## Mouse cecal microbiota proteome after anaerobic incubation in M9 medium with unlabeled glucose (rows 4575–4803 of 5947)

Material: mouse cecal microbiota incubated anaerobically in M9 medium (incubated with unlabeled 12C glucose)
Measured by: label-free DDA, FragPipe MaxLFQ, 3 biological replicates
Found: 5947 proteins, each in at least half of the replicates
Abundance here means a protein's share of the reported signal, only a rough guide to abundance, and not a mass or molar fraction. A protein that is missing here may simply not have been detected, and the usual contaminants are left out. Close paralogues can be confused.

| Gene or accession | Name | Abundance (ppm) | Found in |
| --- | --- | --- | --- |
| MGYG000334659_01268 | Pyruvate:ferredoxin oxidoreductase | 26 | 3/3 |
| MGYG000392327_01723 | Anaerobic sulfite reductase subunit B | 26 | 3/3 |
| MGYG000345078_02581 | Caffeyl-CoA reductase-Etf complex subunit CarE | 26 | 3/3 |
| MGYG000412094_01960 | 50S ribosomal protein L4 | 26 | 3/3 |
| MGYG000404978_00200 | putative protein | 26 | 3/3 |
| MGYG000329698_01149 | D-galactonate dehydratase family member | 26 | 3/3 |
| MGYG000343557_01592 | hypothetical protein | 26 | 3/3 |
| MGYG000329610_00215 | hypothetical protein | 26 | 2/3 |
| MGYG000327192_00745 | PTS system mannose-specific EIID component | 26 | 3/3 |
| MGYG000349670_00878 | 50S ribosomal protein L1 | 26 | 3/3 |
| MGYG000330113_00971 | Cell division protein FtsZ | 26 | 3/3 |
| MGYG000430550_01663 | 50S ribosomal protein L20 | 26 | 3/3 |
| MGYG000330824_00672 | Inosine-5'-monophosphate dehydrogenase | 26 | 3/3 |
| MGYG000322439_00704 | Ribosome-binding ATPase YchF | 26 | 3/3 |
| MGYG000350310_01998 | Urocanate hydratase | 26 | 3/3 |
| MGYG000411610_02546 | HTH-type transcriptional repressor PurR | 26 | 3/3 |
| MGYG000323189_01410 | Orotate phosphoribosyltransferase | 26 | 3/3 |
| MGYG000381491_01602 | 1,4-alpha-glucan branching enzyme GlgB | 26 | 3/3 |
| MGYG000367735_00193 | 50S ribosomal protein L11 | 26 | 3/3 |
| MGYG000336699_02404 | 60 kDa chaperonin | 26 | 3/3 |
| MGYG000323440_02923 | Acetylornithine aminotransferase | 26 | 3/3 |
| MGYG000338977_01679 | Glutamate decarboxylase | 26 | 3/3 |
| MGYG000343426_02663 | hypothetical protein | 26 | 3/3 |
| MGYG000410771_03305 | hypothetical protein | 26 | 2/3 |
| MGYG000383148_00258 | 4-hydroxy-3-methylbut-2-en-1-yl diphosphate synthase (ferredoxin) | 26 | 3/3 |
| MGYG000322177_01671 | Chemotaxis protein CheA | 26 | 3/3 |
| MGYG000323576_01162 | N,N'-diacetylchitobiose phosphorylase | 26 | 3/3 |
| MGYG000323583_01538 | putative arabinose-binding protein | 26 | 3/3 |
| MGYG000361802_01443 | hypothetical protein | 26 | 3/3 |
| MGYG000327273_04538 | 30S ribosomal protein S4 | 26 | 3/3 |
| MGYG000322933_00380 | Chaperone protein DnaK | 26 | 3/3 |
| MGYG000323350_00925 | hypothetical protein | 26 | 3/3 |
| MGYG000382357_02217 | Elongation factor Tu | 26 | 3/3 |
| MGYG000391833_00931 | ATP-dependent Clp protease proteolytic subunit | 26 | 3/3 |
| MGYG000375104_01600 | Oxaloacetate decarboxylase alpha chain | 26 | 3/3 |
| MGYG000325456_01711 | Inosine-5'-monophosphate dehydrogenase | 26 | 3/3 |
| MGYG000328081_02487 | Elongation factor Tu | 26 | 3/3 |
| MGYG000323127_01392 | Fructose-bisphosphate aldolase | 26 | 3/3 |
| MGYG000325354_00979 | 30S ribosomal protein S15 | 26 | 3/3 |
| MGYG000324354_00030 | 30S ribosomal protein S19 | 26 | 3/3 |
| MGYG000325822_00354 | Aldose 1-epimerase | 26 | 3/3 |
| MGYG000360411_01688 | 3'-5' exoribonuclease YhaM | 26 | 3/3 |
| MGYG000391970_01463 | Chaperone protein HtpG | 26 | 3/3 |
| MGYG000343412_01184 | Oleate hydratase | 26 | 3/3 |
| MGYG000323649_01294 | Adenine phosphoribosyltransferase | 26 | 3/3 |
| MGYG000321992_00217 | hypothetical protein | 26 | 3/3 |
| MGYG000321824_02470 | ATP synthase subunit beta | 26 | 3/3 |
| MGYG000340714_02030 | Ion-translocating oxidoreductase complex subunit C | 26 | 3/3 |
| MGYG000373316_02274 | Carbon monoxide dehydrogenase/acetyl-CoA synthase subunit alpha | 25 | 3/3 |
| MGYG000322191_00540 | Phosphoglycerate kinase | 25 | 2/3 |
| MGYG000431434_00876 | Methyl-accepting chemotaxis protein PctC | 25 | 3/3 |
| MGYG000372030_00928 | Oligopeptide transport ATP-binding protein OppD | 25 | 3/3 |
| MGYG000323721_00912 | 30S ribosomal protein S7 | 25 | 3/3 |
| MGYG000387557_02041 | Elongation factor Tu | 25 | 3/3 |
| MGYG000388452_01751 | Formate--tetrahydrofolate ligase | 25 | 3/3 |
| MGYG000368838_01288 | hypothetical protein | 25 | 3/3 |
| MGYG000430550_02675 | DNA-directed RNA polymerase subunit alpha | 25 | 3/3 |
| MGYG000323430_01786 | Ornithine carbamoyltransferase | 25 | 3/3 |
| MGYG000321831_03406 | Elongation factor Ts | 25 | 3/3 |
| MGYG000322669_01851 | 2-dehydro-3-deoxygluconokinase | 25 | 2/3 |
| MGYG000329698_00154 | 3-alpha-hydroxycholanate dehydrogenase (NADP(+)) | 25 | 3/3 |
| MGYG000323620_01586 | DNA-directed RNA polymerase subunit beta' | 25 | 3/3 |
| MGYG000344457_01522 | Chaperone protein ClpB 1 | 25 | 3/3 |
| MGYG000322830_01526 | Vitamin B12 import ATP-binding protein BtuD | 25 | 3/3 |
| MGYG000343557_00375 | Ribosome-binding ATPase YchF | 25 | 3/3 |
| MGYG000322093_01505 | Bacterial non-heme ferritin | 25 | 3/3 |
| MGYG000394121_02754 | Triosephosphate isomerase | 25 | 3/3 |
| MGYG000325346_01351 | hypothetical protein | 25 | 2/3 |
| MGYG000327386_01152 | hypothetical protein | 25 | 3/3 |
| MGYG000324175_01518 | Methionine-binding lipoprotein MetQ | 25 | 3/3 |
| MGYG000325706_01797 | Caffeyl-CoA reductase-Etf complex subunit CarE | 25 | 3/3 |
| MGYG000383892_01096 | LexA repressor | 25 | 3/3 |
| MGYG000322837_03688 | hypothetical protein | 25 | 3/3 |
| MGYG000404897_01417 | 50S ribosomal protein L6 | 25 | 3/3 |
| MGYG000322968_01535 | 30S ribosomal protein S15 | 25 | 3/3 |
| MGYG000323228_00835 | 30S ribosomal protein S15 | 25 | 3/3 |
| MGYG000327571_00589 | ATP synthase subunit alpha | 25 | 3/3 |
| MGYG000409872_01745 | Pyruvate:ferredoxin oxidoreductase | 25 | 3/3 |
| MGYG000386908_00894 | Protein GrpE | 25 | 3/3 |
| MGYG000430557_01080 | hypothetical protein | 25 | 3/3 |
| MGYG000423320_01420 | Bifunctional PGK/TIM | 25 | 3/3 |
| MGYG000325644_00036 | 50S ribosomal protein L14 | 25 | 3/3 |
| MGYG000412059_01544 | hypothetical protein | 25 | 2/3 |
| MGYG000386453_00387 | L-arabinose transport system permease protein AraQ | 25 | 2/3 |
| MGYG000363626_00799 | hypothetical protein | 25 | 3/3 |
| MGYG000325861_00839 | hypothetical protein | 25 | 3/3 |
| MGYG000340547_02697 | hypothetical protein | 25 | 3/3 |
| MGYG000360734_00007 | Cell shape-determining protein Mbl | 25 | 3/3 |
| MGYG000373604_00884 | hypothetical protein | 25 | 3/3 |
| MGYG000346036_02327 | Pyruvate:ferredoxin oxidoreductase | 25 | 3/3 |
| MGYG000330984_00421 | Glutamate synthase | 25 | 3/3 |
| MGYG000330443_01535 | hypothetical protein | 25 | 3/3 |
| MGYG000332310_00038 | Fructose-bisphosphate aldolase | 25 | 3/3 |
| MGYG000329858_01578 | 30S ribosomal protein S7 | 25 | 3/3 |
| MGYG000343296_00700 | Serine--tRNA ligase | 25 | 3/3 |
| MGYG000365101_00938 | 33 kDa chaperonin | 25 | 3/3 |
| MGYG000323440_01721 | hypothetical protein | 25 | 3/3 |
| MGYG000323038_01428 | CTP synthase | 25 | 3/3 |
| MGYG000323353_01810 | Fructose-bisphosphate aldolase | 25 | 3/3 |
| MGYG000324796_01936 | Diacetylchitobiose binding protein NgcE | 25 | 3/3 |
| MGYG000331308_00012 | hypothetical protein | 25 | 3/3 |
| MGYG000385348_01598 | Acetate kinase | 25 | 3/3 |
| MGYG000329268_02020 | Maltodextrin phosphorylase | 25 | 3/3 |
| MGYG000324821_00797 | Anaerobic sulfite reductase subunit A | 25 | 3/3 |
| MGYG000349813_00646 | Ribosomal RNA small subunit methyltransferase D | 25 | 3/3 |
| MGYG000325291_01119 | Urease subunit beta | 25 | 2/3 |
| MGYG000362242_03222 | hypothetical protein | 25 | 3/3 |
| MGYG000322140_00340 | Phosphatidylserine decarboxylase proenzyme 2 | 25 | 3/3 |
| MGYG000321752_02182 | Glyceraldehyde-3-phosphate dehydrogenase | 25 | 3/3 |
| MGYG000383232_02137 | Type III pantothenate kinase | 25 | 3/3 |
| MGYG000328029_01078 | Protein RecA | 25 | 3/3 |
| MGYG000323421_03267 | Elongation factor G | 25 | 3/3 |
| MGYG000332071_00745 | hypothetical protein | 25 | 3/3 |
| MGYG000324022_00244 | Pyruvate:ferredoxin oxidoreductase | 24 | 3/3 |
| MGYG000325475_01431 | GMP synthase [glutamine-hydrolyzing] | 24 | 3/3 |
| MGYG000327273_00953 | Elongation factor Ts | 24 | 3/3 |
| MGYG000331201_01323 | Protein RecA | 24 | 3/3 |
| MGYG000339739_01137 | hypothetical protein | 24 | 3/3 |
| MGYG000359676_01803 | 3-hydroxyacyl-[acyl-carrier-protein] dehydratase FabZ | 24 | 3/3 |
| MGYG000333415_01493 | hypothetical protein | 24 | 3/3 |
| MGYG000332227_01328 | hypothetical protein | 24 | 3/3 |
| MGYG000324474_01126 | Anaerobic nitric oxide reductase flavorubredoxin | 24 | 3/3 |
| MGYG000324890_00509 | Elongation factor Tu | 24 | 3/3 |
| MGYG000327571_01116 | Tryptophan synthase beta chain | 24 | 3/3 |
| MGYG000323521_00105 | hypothetical protein | 24 | 3/3 |
| MGYG000395892_00923 | Glycine/sarcosine/betaine reductase complex component C subunit beta | 24 | 3/3 |
| MGYG000324048_03828 | V-type sodium ATPase subunit B | 24 | 3/3 |
| MGYG000387228_00912 | Na(+)-translocating NADH-quinone reductase subunit A | 24 | 3/3 |
| MGYG000321917_05621 | Protein flp | 24 | 3/3 |
| MGYG000356306_00086 | Glutamine--fructose-6-phosphate aminotransferase [isomerizing] | 24 | 3/3 |
| MGYG000390872_00950 | hypothetical protein | 24 | 3/3 |
| MGYG000324259_02045 | Aldose 1-epimerase | 24 | 3/3 |
| MGYG000410396_01210 | Pyruvate, phosphate dikinase | 24 | 3/3 |
| MGYG000351362_00095 | Polyribonucleotide nucleotidyltransferase | 24 | 3/3 |
| MGYG000328248_01372 | Chaperone protein DnaJ | 24 | 3/3 |
| MGYG000321752_00403 | ATP-dependent Clp protease ATP-binding subunit ClpX | 24 | 3/3 |
| MGYG000345301_00866 | Phosphoenolpyruvate carboxykinase (ATP) | 24 | 3/3 |
| MGYG000324188_01154 | Aldehyde-alcohol dehydrogenase | 24 | 3/3 |
| MGYG000410066_00567 | 50S ribosomal protein L10 | 24 | 3/3 |
| MGYG000325431_01814 | 1,4-alpha-glucan branching enzyme GlgB | 24 | 3/3 |
| MGYG000370622_01852 | Adenylate kinase | 24 | 3/3 |
| MGYG000404268_01342 | Alanine racemase 1 | 24 | 3/3 |
| MGYG000345405_01302 | NAD(P)-specific glutamate dehydrogenase | 24 | 3/3 |
| MGYG000323166_01806 | DNA-directed RNA polymerase subunit beta | 24 | 3/3 |
| MGYG000378776_01637 | 30S ribosomal protein S5 | 24 | 3/3 |
| MGYG000331866_00207 | Lipid A export ATP-binding/permease protein MsbA | 24 | 3/3 |
| MGYG000328373_01184 | Acetolactate synthase small subunit | 24 | 3/3 |
| MGYG000369962_01829 | Validoxylamine A 7'-phosphate phosphatase | 24 | 3/3 |
| MGYG000344938_01288 | Bacterial non-heme ferritin | 24 | 2/3 |
| MGYG000342573_01306 | Pyridoxal 5'-phosphate synthase subunit PdxS | 24 | 3/3 |
| MGYG000328655_00131 | Acyl-CoA dehydrogenase, short-chain specific | 24 | 3/3 |
| MGYG000325714_00221 | Chemotaxis protein CheV | 24 | 3/3 |
| MGYG000376288_00457 | hypothetical protein | 24 | 3/3 |
| MGYG000374458_01084 | Multidrug resistance protein MdtA | 24 | 3/3 |
| MGYG000407876_01683 | Crotonobetainyl-CoA reductase | 24 | 3/3 |
| MGYG000391034_02338 | Vitamin B12 import ATP-binding protein BtuD | 24 | 3/3 |
| MGYG000325375_01460 | Phosphoribosylaminoimidazole-succinocarboxamide synthase | 24 | 2/3 |
| MGYG000401978_01590 | 50S ribosomal protein L21 | 24 | 3/3 |
| MGYG000322175_02292 | 30S ribosomal protein S15 | 24 | 3/3 |
| MGYG000325465_01319 | 50S ribosomal protein L6 | 24 | 3/3 |
| MGYG000386252_00043 | 50S ribosomal protein L2 | 24 | 3/3 |
| MGYG000406178_01540 | hypothetical protein | 24 | 3/3 |
| MGYG000327259_01651 | hypothetical protein | 24 | 3/3 |
| MGYG000360705_01571 | 30S ribosomal protein S1 | 24 | 3/3 |
| MGYG000328392_01109 | mupirocin-resistant isoleucine--tRNA ligase MupA | 24 | 3/3 |
| MGYG000430406_01705 | 50S ribosomal protein L1 | 24 | 3/3 |
| MGYG000336701_01160 | ATP synthase gamma chain, sodium ion specific | 24 | 3/3 |
| MGYG000331664_02068 | 3D-(3,5/4)-trihydroxycyclohexane-1,2-dione hydrolase | 24 | 2/3 |
| MGYG000350310_01424 | Ubiquinone/menaquinone biosynthesis C-methyltransferase UbiE | 24 | 3/3 |
| MGYG000346976_01174 | Protein RecA | 24 | 3/3 |
| MGYG000323770_02728 | L-arabinose transport system permease protein AraQ | 24 | 2/3 |
| MGYG000343033_01806 | Serine protease Do-like HtrB | 24 | 3/3 |
| MGYG000322837_00158 | Phosphoglucomutase | 24 | 3/3 |
| MGYG000329939_01279 | Fructose-bisphosphate aldolase | 24 | 2/3 |
| MGYG000427166_01002 | D-galactose-binding periplasmic protein | 24 | 3/3 |
| MGYG000323647_01197 | 23S rRNA (uracil-C(5))-methyltransferase RlmCD | 24 | 3/3 |
| MGYG000400356_00577 | Non-reducing end alpha-L-arabinofuranosidase BoGH43A | 24 | 3/3 |
| MGYG000324671_01247 | Leu/Ile/Val-binding protein | 24 | 3/3 |
| MGYG000342358_00916 | Glutamyl-tRNA(Gln) amidotransferase subunit A | 24 | 3/3 |
| MGYG000325582_00389 | Elongation factor G | 24 | 2/3 |
| MGYG000324204_01580 | Malonyl CoA-acyl carrier protein transacylase | 24 | 3/3 |
| MGYG000375169_00045 | 1,4-dihydroxy-2-naphthoyl-CoA hydrolase | 23 | 3/3 |
| MGYG000323239_02332 | DNA-directed RNA polymerase subunit beta | 23 | 3/3 |
| MGYG000327328_00906 | hypothetical protein | 23 | 3/3 |
| MGYG000325442_01703 | Protein translocase subunit SecA | 23 | 3/3 |
| MGYG000330962_01106 | S-adenosylmethionine synthase | 23 | 2/3 |
| MGYG000324376_01617 | 3-isopropylmalate dehydrogenase | 23 | 3/3 |
| MGYG000322398_02204 | Glycogen synthase | 23 | 3/3 |
| MGYG000361539_01342 | Glucose-6-phosphate isomerase | 23 | 3/3 |
| MGYG000345032_02576 | ATP-dependent Clp protease proteolytic subunit | 23 | 3/3 |
| MGYG000373287_01447 | 30S ribosomal protein S9 | 23 | 3/3 |
| MGYG000323309_00277 | V-type sodium ATPase subunit B | 23 | 3/3 |
| MGYG000364521_03178 | putative protein | 23 | 3/3 |
| MGYG000322916_02596 | Pyruvate, phosphate dikinase | 23 | 3/3 |
| MGYG000354073_01665 | hypothetical protein | 23 | 3/3 |
| MGYG000362554_03165 | hypothetical protein | 23 | 3/3 |
| MGYG000392899_00629 | Uracil phosphoribosyltransferase | 23 | 3/3 |
| Ugt1a7 | UDP-glucuronosyltransferase 1A7 | 23 | 3/3 |
| MGYG000369150_01880 | Acetolactate synthase large subunit | 23 | 3/3 |
| MGYG000433116_02356 | Pyruvate, phosphate dikinase | 23 | 2/3 |
| MGYG000322892_01199 | NADH:quinone reductase | 23 | 3/3 |
| MGYG000330613_00013 | A-type flagellin | 23 | 2/3 |
| MGYG000374319_00808 | Uracil phosphoribosyltransferase | 23 | 3/3 |
| MGYG000343004_01950 | Oxaloacetate decarboxylase alpha chain | 23 | 3/3 |
| MGYG000338626_01521 | Acyl-[acyl-carrier-protein]--UDP-N-acetylglucosamine O-acyltransferase | 23 | 3/3 |
| MGYG000326842_02187 | Fructosamine deglycase FrlB | 23 | 3/3 |
| MGYG000342015_02320 | hypothetical protein | 23 | 3/3 |
| MGYG000324810_00364 | 30S ribosomal protein S2 | 23 | 3/3 |
| MGYG000324541_02939 | hypothetical protein | 23 | 3/3 |
| MGYG000324624_01508 | hypothetical protein | 23 | 3/3 |
| MGYG000338730_00674 | Carbamate kinase 1 | 23 | 3/3 |
| MGYG000346033_00560 | Trigger factor | 23 | 3/3 |
| MGYG000322737_01498 | Fructose-bisphosphate aldolase | 23 | 3/3 |
| MGYG000324920_03078 | 2,3-dimethylmalate dehydratase large subunit | 23 | 2/3 |
| MGYG000407145_01987 | 50S ribosomal protein L16 | 23 | 3/3 |
| MGYG000323559_00005 | hypothetical protein | 23 | 3/3 |
| MGYG000325569_00263 | Malate dehydrogenase | 23 | 3/3 |
| MGYG000357132_00373 | hypothetical protein | 23 | 3/3 |
| Vdac1 | Non-selective voltage-gated ion channel VDAC1 | 23 | 3/3 |
| MGYG000410939_01778 | ATP-dependent Clp protease ATP-binding subunit ClpX | 23 | 3/3 |
| MGYG000323348_01867 | Chaperone protein DnaJ | 23 | 3/3 |
| MGYG000330061_01190 | N5-carboxyaminoimidazole ribonucleotide mutase | 23 | 3/3 |
| MGYG000327306_01348 | Flagellin | 23 | 3/3 |
| MGYG000410023_03024 | hypothetical protein | 23 | 3/3 |
| MGYG000322458_02408 | Aspartate--tRNA ligase | 23 | 3/3 |
| MGYG000331866_00426 | Alanine racemase | 23 | 2/3 |
| MGYG000330486_00061 | Phosphoglucomutase | 23 | 2/3 |
| MGYG000324274_00116 | UDP-glucose 4-epimerase | 23 | 3/3 |
| MGYG000325828_01401 | Cell division protein FtsA | 23 | 3/3 |